## Cilia- and flagella-associated protein 58 central coiled coil domain-containing protein (CHLRE_13g584400v5), Chlamydomonas reinhardtii

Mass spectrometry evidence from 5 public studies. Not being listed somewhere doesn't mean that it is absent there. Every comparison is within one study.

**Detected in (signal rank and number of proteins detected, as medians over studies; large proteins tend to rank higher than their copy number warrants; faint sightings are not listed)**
cultured cells [rank 3400 of 7100 (3 studies, 2300 to 3600)]

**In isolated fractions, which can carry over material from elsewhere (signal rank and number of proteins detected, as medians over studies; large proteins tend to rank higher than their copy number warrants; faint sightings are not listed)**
cultured cells, cilia [rank 52 of 820 (1 study)]
cilia [rank 250 of 1100 (1 study)]